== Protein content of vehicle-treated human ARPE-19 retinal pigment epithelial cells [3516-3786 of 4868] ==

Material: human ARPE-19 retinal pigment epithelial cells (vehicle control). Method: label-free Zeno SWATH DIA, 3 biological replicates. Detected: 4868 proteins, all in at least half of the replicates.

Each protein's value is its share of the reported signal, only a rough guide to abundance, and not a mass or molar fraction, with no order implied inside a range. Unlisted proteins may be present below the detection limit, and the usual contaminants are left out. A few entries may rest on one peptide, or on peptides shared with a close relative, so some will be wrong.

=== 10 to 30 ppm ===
* AAK1 [Q2M2I8]
* AATF [Q9NY61]
* ABCB6 [Q9NP58]
* ABHD11 [Q8NFV4]
* ABHD16A [O95870]
* ADA [P00813]
* ADAM17 [P78536]
* ADO [Q96SZ5]
* AGO1 [Q9UL18]
* AGPAT3 [Q9NRZ7]
* AHCTF1 [Q8WYP5]
* AHR [P35869]
* ANAPC1 [Q9H1A4]
* ANAPC7 [Q9UJX3]
* ANKMY2 [Q8IV38]
* APAF1 [O14727]
* ARF5 [P84085]
* ARFGEF2 [Q9Y6D5]
* ARHGAP35 [Q9NRY4]
* ARID2 [Q68CP9]
* ARIH1 [Q9Y4X5]
* ARRB1 [P49407]
* ASH2L [Q9UBL3]
* ATG16L1 [Q676U5]
* ATG5 [Q9H1Y0]
* ATP5IF1 [Q9UII2]
* ATP6V0A2 [Q9Y487]
* AUH [Q13825]
* BCL7C [Q8WUZ0]
* BMS1 [Q14692]
* BRCC3 [P46736]
* CARS2 [Q9HA77]
* CCNK [O75909]
* CD81 [P60033]
* CDCP1 [Q9H5V8]
* CDKAL1 [Q5VV42]
* CHD1L [Q86WJ1]
* CHD9 [Q3L8U1]
* CHLSN [Q9BRJ6]
* CHP1 [Q99653]
* CHST14 [Q8NCH0]
* CLCN7 [P51798]
* CLUH [O75153]
* COG1 [Q8WTW3]
* COG5 [Q9UP83]
* COG6 [Q9Y2V7]
* COL18A1 [P39060]
* COL4A5 [P29400]
* COMMD2 [Q86X83]
* COMMD6 [Q7Z4G1]
* CRIM1 [Q9NZV1]
* CSTF2T [Q9H0L4]
* DAG1 [Q14118]
* DCAF8 [Q5TAQ9]
* DCUN1D5 [Q9BTE7]
* DENND4A [Q7Z401]
* DHRS3 [O75911]
* DHRS7B [Q6IAN0]
* DHX38 [Q92620]
* DIMT1 [Q9UNQ2]
* DIP2A [Q14689]
* DIPK2A [Q8NDZ4]
* DNAJC2 [Q99543]
* DOHH [Q9BU89]
* DTNB [O60941]
* DUSP12 [Q9UNI6]
* DVL2 [O14641]
* ECM1 [Q16610]
* EDC3 [Q96F86]
* EHBP1 [Q8NDI1]
* ELP2 [Q6IA86]
* EPG5 [Q9HCE0]
* EPM2AIP1 [Q7L775]
* ERBB2 [P04626]
* ESF1 [Q9H501]
* EXOSC7 [Q15024]
* EXOSC9 [Q06265]
* FAR1 [Q8WVX9]
* FBN1 [P35555]
* FECH [P22830]
* FHOD1 [Q9Y613]
* FTL [P02792]
* FYCO1 [Q9BQS8]
* FYTTD1 [Q96QD9]
* GALK2 [Q01415]
* GALNT1 [Q10472]
* GATAD2A [Q86YP4]
* GATAD2B [Q8WXI9]
* GEMIN5 [Q8TEQ6]
* GGPS1 [O95749]
* GLT8D1 [Q68CQ7]
* GPKOW [Q92917]
* GPN1 [Q9HCN4]
* GPR89B [P0CG08]
* GSTZ1 [O43708]
* GTF3C1 [Q12789]
* GTF3C5 [Q9Y5Q8]
* H6PD [O95479]
* HEATR3 [Q7Z4Q2]
* HEXIM1 [O94992]
* HPF1 [Q9NWY4]
* HS1BP3 [Q53T59]
* INTS1 [Q8N201]
* INTS11 [Q5TA45]
* IRF2BPL [Q9H1B7]
* ISCU [Q9H1K1]
* ISOC1 [Q96CN7]
* KIF3A [Q9Y496]
* KYAT1 [Q16773]
* LARP1B [Q659C4]
* LEMD3 [Q9Y2U8]
* LIG1 [P18858]
* LRCH3 [Q96II8]
* LRRC41 [Q15345]
* LTN1 [O94822]
* MAP2K3 [P46734]
* MARCHF5 [Q9NX47]
* MCAM [P43121]
* MECP2 [P51608]
* MED15 [Q96RN5]
* MED27 [Q6P2C8]
* MELTF [P08582]
* METTL13 [Q8N6R0]
* MFAP1 [P55081]
* MFN2 [O95140]
* MIA3 [Q5JRA6]
* MICU2 [Q8IYU8]
* MNAT1 [P51948]
* MOCS3 [O95396]
* MORF4L1 [Q9UBU8]
* MPHOSPH8 [Q99549]
* MRPL27 [Q9P0M9]
* MRPL42 [Q9Y6G3]
* MRPL48 [Q96GC5]
* MRPL49 [Q13405]
* MRPL54 [Q6P161]
* MRPS15 [P82914]
* MRPS30 [Q9NP92]
* MSH3 [P20585]
* MSI2 [Q96DH6]
* MSTO1 [Q9BUK6]
* MT-ATP8 [P03928]
* MYD88 [Q99836]
* NAGLU [P54802]
* NBEAL1 [Q6ZS30]
* NCKIPSD [Q9NZQ3]
* NCS1 [P62166]
* NDUFA3 [O95167]
* NFYC [Q13952]
* NLE1 [Q9NVX2]
* NMD3 [Q96D46]
* NOL11 [Q9H8H0]
* NR2F2 [P24468]
* NRF1 [Q16656]
* NSA2 [O95478]
* NTMT1 [Q9BV86]
* NUB1 [Q9Y5A7]
* NUDT16L1 [Q9BRJ7]
* NUMB [P49757]
* ODR4 [Q5SWX8]
* OSBPL10 [Q9BXB5]
* OTUD4 [Q01804]
* OXA1L [Q15070]
* PATL1 [Q86TB9]
* PAXX [Q9BUH6]
* PCCB [P05166]
* PEX11B [O96011]
* PHKB [Q93100]
* PLEKHG3 [A1L390]
* POLDIP3 [Q9BY77]
* POLR1E [Q9GZS1]
* PON2 [Q15165]
* POP4 [O95707]
* PPIF [P30405]
* PRPF38B [Q5VTL8]
* PRUNE1 [Q86TP1]
* PUM3 [Q15397]
* Q9BZ01
* RAB24 [Q969Q5]
* RAB33B [Q9H082]
* RAB8A [P61006]
* RALGAPB [Q86X10]
* RARS2 [Q5T160]
* RBM12B [Q8IXT5]
* RBM34 [P42696]
* RBM38 [Q9H0Z9]
* RBM5 [P52756]
* RBMS2 [Q15434]
* RCL1 [Q9Y2P8]
* RHOF [Q9HBH0]
* RICTOR [Q6R327]
* RIOK3 [O14730]
* RNASEH2B [Q5TBB1]
* RNASET2 [O00584]
* RNF214 [Q8ND24]
* RNF40 [O75150]
* RPF2 [Q9H7B2]
* RPRD1A [Q96P16]
* RRP15 [Q9Y3B9]
* RRP8 [O43159]
* S100A16 [Q96FQ6]
* SCRN2 [Q96FV2]
* SDHC [Q99643]
* SEMA3C [Q99985]
* SENP3 [Q9H4L4]
* SH2D4A [Q9H788]
* SHFL [Q9NUL5]
* SIN3A [Q96ST3]
* SLC25A22 [Q9H936]
* SLC35A4 [L0R6Q1]
* SLC35E1 [Q96K37]
* SLC39A10 [Q9ULF5]
* SLC52A2 [Q9HAB3]
* SLC7A2 [P52569]
* SNRNP27 [Q8WVK2]
* SREK1 [Q8WXA9]
* SRPK1 [Q96SB4]
* STAG1 [Q8WVM7]
* STBD1 [O95210]
* STK25 [O00506]
* STXBP5 [Q5T5C0]
* SUMF1 [Q8NBK3]
* TAB1 [Q15750]
* TAOK3 [Q9H2K8]
* TARS2 [Q9BW92]
* TASOR [Q9UK61]
* TBC1D10B [Q4KMP7]
* TBC1D22A [Q8WUA7]
* TBC1D5 [Q92609]
* TCAF1 [Q9Y4C2]
* TCF25 [Q9BQ70]
* TCIRG1 [Q13488]
* TEAD1 [P28347]
* TELO2 [Q9Y4R8]
* TFIP11 [Q9UBB9]
* THOC5 [Q13769]
* TMEM126A [Q9H061]
* TMEM70 [Q9BUB7]
* TOMM22 [Q9NS69]
* TPRKB [Q9Y3C4]
* TPRN [Q4KMQ1]
* TRAPPC6B [Q86SZ2]
* TRIM32 [Q13049]
* TRRAP [Q9Y4A5]
* TSR1 [Q2NL82]
* TSSC4 [Q9Y5U2]
* TXLNG [Q9NUQ3]
* UBP1 [Q9NZI7]
* UBXN4 [Q92575]
* UEVLD [Q8IX04]
* UGCG [Q16739]
* UHRF1 [Q96T88]
* UNC119B [A6NIH7]
* UQCR11 [O14957]
* UTP14A [Q9BVJ6]
* UTP18 [Q9Y5J1]
* UTP20 [O75691]
* UTP6 [Q9NYH9]
* VAC14 [Q08AM6]
* VPS11 [Q9H270]
* VPS8 [Q8N3P4]
* WDR26 [Q9H7D7]
* WDR3 [Q9UNX4]
* WDR6 [Q9NNW5]
* WDR91 [A4D1P6]
* WLS [Q5T9L3]
* ZC3H14 [Q6PJT7]
* ZC3H7B [Q9UGR2]
* ZDHHC20 [Q5W0Z9]
* ZNF622 [Q969S3]
* ZPR1 [O75312]